SM 18:1;O2/28:5

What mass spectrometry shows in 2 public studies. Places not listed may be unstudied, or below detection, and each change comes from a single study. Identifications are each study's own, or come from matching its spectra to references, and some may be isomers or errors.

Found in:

• testis (Mus musculus) [1 study]
• medulla (Mus musculus) [1 study]

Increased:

• testis of 8-10 week old male C57BL/6J mice; Fads2 knockout vs wild type: 6-fold (n=3)